TBPL2 (TATA box-binding protein-like 2) in Homo sapiens [Q6SJ96]

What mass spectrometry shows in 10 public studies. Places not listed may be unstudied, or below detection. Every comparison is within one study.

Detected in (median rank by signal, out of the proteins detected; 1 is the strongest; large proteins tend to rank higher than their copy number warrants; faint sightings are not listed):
* SEM cells — #3500 of 8100 (1 study)
* fibroblasts (Homo sapiens with Human betaherpesvirus 5) — #3800 of 6900 (1 study)
* T-ALL cells — #4100 of 7500 (1 study)
* pleura — #3700 of 5500 (1 study)
* A549 cells (Homo sapiens with Simian adenovirus Y25 with Severe acute respiratory syndrome coronavirus 2) — #4300 of 6400 (1 study)
* A549 cells — #4300 of 6400 (1 study)
* fibroblasts (Homo sapiens with Murine respirovirus) — #4600 of 7300 (1 study)
* fibroblasts — #4600 of 7300 (1 study)
* tumor — #4400 of 6200 (1 study)
* synovial membrane — #4600 of 7000 (1 study)
* BT-549 cells — #5100 of 7500 (1 study)

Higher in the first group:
* MVA infection (12 h) vs mock-infected (12 h) — PMA-differentiated human THP-1 macrophages — 2.3-fold (n=2)
* MVA infection with cytosine arabinoside (12 h) vs mock-infected (12 h) — PMA-differentiated human THP-1 macrophages — 2.4-fold (n=2)